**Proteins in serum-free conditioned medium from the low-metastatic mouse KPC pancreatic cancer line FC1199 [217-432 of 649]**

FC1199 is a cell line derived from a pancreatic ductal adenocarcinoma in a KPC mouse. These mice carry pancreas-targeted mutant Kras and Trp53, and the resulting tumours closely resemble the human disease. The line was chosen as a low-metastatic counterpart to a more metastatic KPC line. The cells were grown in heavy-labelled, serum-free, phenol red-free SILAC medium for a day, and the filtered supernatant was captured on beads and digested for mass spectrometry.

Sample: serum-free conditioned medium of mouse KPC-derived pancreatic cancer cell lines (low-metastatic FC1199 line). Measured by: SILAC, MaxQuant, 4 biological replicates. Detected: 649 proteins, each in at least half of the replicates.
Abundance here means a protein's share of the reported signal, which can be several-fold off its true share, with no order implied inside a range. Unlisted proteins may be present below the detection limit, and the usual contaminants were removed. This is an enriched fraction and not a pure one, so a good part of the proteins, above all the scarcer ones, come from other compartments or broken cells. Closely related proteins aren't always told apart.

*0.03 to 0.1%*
* Actin-related protein 2 (Actr2)
* Adenosylhomocysteinase (Ahcy)
* DNA repair nuclease/redox regulator APEX1 (Apex1)
* Renin receptor (Atp6ap2)
* BolA-like protein 1 (Bola1)
* Chromobox protein homolog 3 (Cbx3)
* T-complex protein 1 subunit epsilon (Cct5)
* T-complex protein 1 subunit theta (Cct8)
* Chloride intracellular channel protein 1 (Clic1)
* Clathrin heavy chain 1 (Cltc)
* Procollagen galactosyltransferase 1 (Colgalt1)
* Coatomer subunit alpha (Copa)
* EGF-containing fibulin-like extracellular matrix protein 1 (Efemp1)
* Eukaryotic translation initiation factor 2A (Eif2a)
* Elongin-B (Elob)
* Glypican-1 (Gpc1)
* Non-histone chromosomal protein HMG-17 (Hmgn2)
* Keratin, type I cytoskeletal 18 (Krt18)
* Leucine-rich repeat flightless-interacting protein 1 (Lrrfip1)
* Lipolysis-stimulated lipoprotein receptor (Lsr)
* Nephronectin (Npnt)
* Peptidyl-prolyl cis-trans isomerase D (Ppid)
* Pre-mRNA-processing factor 19 (Prpf19)
* Proteasome subunit beta type-1 (Psmb1)
* 26S proteasome regulatory subunit 6A (Psmc3)
* Sulfhydryl oxidase 1 (Qsox1)
* Small ribosomal subunit protein RACK1 (Rack1)
* Ran-specific GTPase-activating protein (Ranbp1)
* Large ribosomal subunit protein uL13 (Rpl13a)
* Large ribosomal subunit protein eL15 (Rpl15)
* Large ribosomal subunit protein eL18 (Rpl18)
* Large ribosomal subunit protein eL27 (Rpl27)
* Large ribosomal subunit protein eL29 (Rpl29)
* Large ribosomal subunit protein eL34 (Rpl34)
* Large ribosomal subunit protein eL6 (Rpl6)
* Small ribosomal subunit protein eS12 (Rps12)
* Small ribosomal subunit protein uS9 (Rps16)
* Small ribosomal subunit protein eS19 (Rps19)
* Small ribosomal subunit protein eS27 (Rps27)
* Small ribosomal subunit protein uS4 (Rps9)
* Serine--tRNA ligase, cytoplasmic (Sars1)
* SPARC-related modular calcium-binding protein 1 (Smoc1)
* Serine-threonine kinase receptor-associated protein (Strap)
* Transaldolase (Taldo1)
* Thrombospondin-1 (Thbs1)
* Tubulointerstitial nephritis antigen-like (Tinagl1)
* Tropomyosin alpha-4 chain (Tpm4)
* Ubiquitin-like modifier-activating enzyme 1 (Uba1)
* Ubiquilin-2 (Ubqln2)
* Vascular cell adhesion protein 1 (Vcam1)
* Vinculin (Vcl)
* Y-box-binding protein 1 (Ybx1)

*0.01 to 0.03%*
* RIKEN cDNA 2200002D01 gene (2200002D01Rik)
* Cytosolic acyl coenzyme A thioester hydrolase (Acot7)
* Adhesion G protein-coupled receptor L2 (Adgrl2)
* Alcohol dehydrogenase class-3 (Adh5)
* Activator of 90 kDa heat shock protein ATPase homolog 1 (Ahsa1)
* Aminoacyl tRNA synthase complex-interacting multifunctional protein 1 (Aimp1)
* Aldehyde dehydrogenase, dimeric NADP-preferring (Aldh3a1)
* THO complex subunit 4 (Alyref/Alyref2)
* Methylthioribulose-1-phosphate dehydratase (Apip)
* Coatomer subunit delta (Arcn1)
* Amphiregulin (Areg)
* Actin-related protein 2/3 complex subunit 2 (Arpc2)
* Acid ceramidase (Asah1)
* Bifunctional purine biosynthesis protein ATIC (Atic)
* V-type proton ATPase subunit B, brain isoform (Atp6v1b2)
* V-type proton ATPase subunit G 1 (Atp6v1g1)
* Calpastatin (Cast)
* C-C motif chemokine 2 (Ccl2)
* CCN family member 1 (Ccn1)
* T-complex protein 1 subunit beta (Cct2)
* T-complex protein 1 subunit gamma (Cct3)
* T-complex protein 1 subunit delta (Cct4)
* Hsp90 co-chaperone Cdc37 (Cdc37)
* Protein CDV3 (Cdv3)
* Clathrin light chain A (Clta)
* Collagen alpha-1(IV) chain (Col4a1)
* Coatomer subunit epsilon (Cope)
* Coronin-1C (Coro1c)
* Carboxypeptidase E (Cpe)
* Cysteine-rich motor neuron 1 protein (Crim1)
* Cold shock domain-containing protein E1 (Csde1)
* Exportin-2 (Cse1l)
* Lysosomal protective protein (Ctsa)
* Dipeptidyl peptidase 1 (Ctsc)
* Growth-regulated alpha protein (Cxcl1)
* Nucleolar RNA helicase 2 (Ddx21)
* Spliceosome RNA helicase Ddx39b (Ddx39b)
* Probable ATP-dependent RNA helicase DDX5 (Ddx5)
* ATP-dependent RNA helicase DHX15 (Dhx15)
* Cytoplasmic dynein 1 intermediate chain 2 (Dync1i2)
* Dynein light chain roadblock-type 1 (Dynlrb1)
* Eukaryotic translation initiation factor 2 subunit 2 (Eif2s2)
* Eukaryotic translation initiation factor 2 subunit 3, X-linked (Eif2s3x/Eif2s3y)
* Eukaryotic translation initiation factor 3 subunit A (Eif3a)
* Eukaryotic translation initiation factor 3 subunit I (Eif3i)
* Eukaryotic translation initiation factor 4B (Eif4b)
* Eukaryotic translation initiation factor 6 (Eif6)
* Ephrin type-B receptor 4 (Ephb4)
* S-formylglutathione hydrolase (Esd)
* Lysosomal alpha-glucosidase (Gaa)
* Gamma-aminobutyric acid receptor-associated protein (Gabarap/Gabarapl1/Gabarapl2)
* Polypeptide N-acetylgalactosaminyltransferase 4 (Galnt4)
* Glycine--tRNA ligase (Gars1)
* GDNF family receptor alpha-1 (Gfra1)
* Glutathione reductase, mitochondrial (Gsr)
* Histone H1.0 (H1-0)
* Histone H2A.V (H2az2/H2az1)
* Histidine--tRNA ligase, cytoplasmic (Hars1)
* Heterogeneous nuclear ribonucleoprotein A1 (Hnrnpa1)
* Heterogeneous nuclear ribonucleoprotein A3 (Hnrnpa3)
* Heterogeneous nuclear ribonucleoproteins C1/C2 (Hnrnpc)
* Serine protease HTRA1 (Htra1)
* Inosine-5'-monophosphate dehydrogenase 2 (Impdh2)
* Far upstream element-binding protein 2 (Khsrp)
* Laminin subunit gamma-2 (Lamc2)
* LIM and SH3 domain protein 1 (Lasp1)
* Delta(14)-sterol reductase LBR (Lbr)
* Galectin-2 (Lgals2)
* Lamin-B1 (Lmnb1)
* Lysyl oxidase homolog 2 (Loxl2)
* Leucine-rich repeat-containing protein 59 (Lrrc59)
* Leukotriene A-4 hydrolase (Lta4h)
* Latent-transforming growth factor beta-binding protein 3 (Ltbp3)
* Core histone macro-H2A.1 (Macroh2a1)
* Protein mago nashi homolog (Magoh/Magohb)
* Myristoylated alanine-rich C-kinase substrate (Marcks)
* DNA replication licensing factor MCM6 (Mcm6)
* DNA replication licensing factor MCM7 (Mcm7)
* NADP-dependent malic enzyme (Me1)
* Multiple inositol polyphosphate phosphatase 1 (Minpp1)
* Myelin regulatory factor (Myrf)
* Asparagine--tRNA ligase, cytoplasmic (Nars1)
* Nuclear autoantigenic sperm protein (Nasp)
* Na(+)/H(+) exchange regulatory cofactor NHE-RF1 (Nherf1)
* Nucleolar protein 58 (Nop58)
* Puromycin-sensitive aminopeptidase (Npepps)
* Neuropilin-1 (Nrp1)
* Out at first protein homolog (Oaf)
* Prolyl 4-hydroxylase subunit alpha-1 (P4ha1)
* Protein disulfide-isomerase (P4hb)
* Polyadenylate-binding protein 2 (Pabpn1)
* Platelet-derived growth factor C (Pdgfc)
* Protein disulfide-isomerase A4 (Pdia4)
* Protein disulfide-isomerase A6 (Pdia6)
* PDZ and LIM domain protein 1 (Pdlim1)
* Phosphatidylethanolamine-binding protein 1 (Pebp1)
* Phosphoglycerate mutase 1 (Pgam1)
* Peptidyl-prolyl cis-trans isomerase NIMA-interacting 4 (Pin4)
* Serine/threonine-protein phosphatase 2A catalytic subunit alpha isoform (Ppp2ca/Ppp2cb)
* Peroxiredoxin-6 (Prdx6)
* Vitamin K-dependent protein S (Pros1)
* PC4 and SFRS1-interacting protein (Psip1)
* Proteasome subunit alpha type-1 (Psma1)
* Proteasome subunit beta type-7 (Psmb7)
* 26S proteasome non-ATPase regulatory subunit 2 (Psmd2)
* 26S proteasome non-ATPase regulatory subunit 4 (Psmd4)
* Polypyrimidine tract-binding protein 1 (Ptbp1)
* Inactive tyrosine-protein kinase 7 (Ptk7)
* Ras-related C3 botulinum toxin substrate 2 (Rac2/Rac1/Rac3)
* Histone-binding protein RBBP7 (Rbbp7)
* RNA binding motif protein, X-linked-like-1 (Rbmxl1/Rbmx)
* Protein RCC2 (Rcc2)
* Radixin (Rdx)
* Transforming protein RhoA (Rhoa)
* Large ribosomal subunit protein eL13 (Rpl13)
* Large ribosomal subunit protein eL14 (Rpl14)
* Large ribosomal subunit protein uL22 (Rpl17)
* Large ribosomal subunit protein eL19 (Rpl19)
* Large ribosomal subunit protein eL21 (Rpl21)
* Large ribosomal subunit protein uL23 (Rpl23a)
* Large ribosomal subunit protein uL24 (Rpl26)
* Large ribosomal subunit protein eL28 (Rpl28)
* Large ribosomal subunit protein uL3 (Rpl3)
* Large ribosomal subunit protein eL30 (Rpl30)
* Large ribosomal subunit protein eL32 (Rpl32/Rpl32-ps)
* Large ribosomal subunit protein uL29 (Rpl35)
* Large ribosomal subunit protein uL6 (Rpl9)
* Small ribosomal subunit protein uS12 (Rps23)
* Small ribosomal subunit protein uS7 (Rps5)
* Small ribosomal subunit protein uS2 (Rpsa)
* Ribosome-binding protein 1 (Rrbp1)
* RuvB-like 2 (Ruvbl2)
* Syntenin-1 (Sdcbp)
* 45 kDa calcium-binding protein (Sdf4)
* Semaphorin-3A (Sema3a)
* Septin-11 (Septin11)
* Septin-2 (Septin2)
* Serpin B6 (Serpinb6)
* Zinc transporter ZIP10 (Slc39a10)
* Sorting nexin-12 (Snx12)
* Sepiapterin reductase (Spr)
* Hsc70-interacting protein (St13)
* Small ubiquitin-related modifier 2 (Sumo2)
* Tubulin-specific chaperone A (Tbca)
* Transcobalamin-2 (Tcn2)
* T-complex protein 1 subunit alpha (Tcp1)
* Mitochondrial import inner membrane translocase subunit Tim8 A (Timm8a1/Timm8a2)
* Metalloproteinase inhibitor 1 (Timp1)
* Tight junction protein 2 (Tjp2)
* Translation machinery-associated protein 7 (Tma7)
* Lamina-associated polypeptide 2, isoforms alpha/zeta (Tmpo)
* Tumor necrosis factor receptor superfamily member 21 (Tnfrsf21)
* Triosephosphate isomerase (Tpi1)
* Tropomyosin 1, alpha (Tpm1)
* Tripeptidyl-peptidase 2 (Tpp2)
* Twinfilin-1 (Twf1)
* Thioredoxin-like protein 1 (Txnl1)
* Vesicle-associated membrane protein-associated protein A (Vapa)
* Synaptic vesicle membrane protein VAT-1 homolog (Vat1)
* 14-3-3 protein eta (Ywhah)

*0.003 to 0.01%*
* Annexin A1 (Anxa1)
* Coronin-1B (Coro1b)
* Heterogeneous nuclear ribonucleoprotein F (Hnrnpf)
* 26S proteasome non-ATPase regulatory subunit 9 (Psmd9)